XP_001924678.3, hepatoma-derived growth factor isoform X2, Sus scrofa

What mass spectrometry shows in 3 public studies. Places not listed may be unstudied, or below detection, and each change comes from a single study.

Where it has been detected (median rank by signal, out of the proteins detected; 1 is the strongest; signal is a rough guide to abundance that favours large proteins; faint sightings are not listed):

- muscle satellite cells | rank 650 of 2700 (1 study)
- heart | rank 750 of 1700 (1 study)
- skeletal muscle (thigh) | rank 780 of 1700 (1 study)
- skeletal muscle | rank 790 of 1800 (2 studies, 740 to 850)
- skeletal muscle (upper arm) | rank 850 of 1600 (1 study)